PF3D7_0716800 – Eukaryotic translation initiation factor 3 subunit I, Plasmodium falciparum

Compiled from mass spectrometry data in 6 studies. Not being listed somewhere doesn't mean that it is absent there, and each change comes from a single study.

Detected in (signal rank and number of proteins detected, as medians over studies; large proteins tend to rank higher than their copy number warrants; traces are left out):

- asexual blood stage (Plasmodium falciparum with Homo sapiens); rank 210 of 5900 (1 study)
- gametocytes; rank 260 of 4300 (1 study)
- cultured cells; rank 240 of 3500 (3 studies, 230 to 400)
- cultured cells (Plasmodium falciparum with Homo sapiens); rank 380 of 2500 (1 study)
- stage V gametocytes; rank 530 of 2300 (1 study)